**E3 ubiquitin-protein ligase (NEDD4), Gallus gallus**

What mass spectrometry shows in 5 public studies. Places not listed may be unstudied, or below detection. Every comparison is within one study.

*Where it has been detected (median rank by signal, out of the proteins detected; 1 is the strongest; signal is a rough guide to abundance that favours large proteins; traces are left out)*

- midbrain  rank 1800 of 5800 (1 study)
- liver  rank 2400 of 5300 (1 study)
- chondrogenic micromass culture  rank 3600 of 5900 (1 study)
- DT40 cells  rank 4000 of 6100 (1 study)

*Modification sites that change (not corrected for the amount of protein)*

- S329 phosphorylation (A0A1D5PHV0): diapause (cold storage at 16 °C for about a week) vs fresh [chicken embryos (blastoderm)]: 1.3x higher (n=3)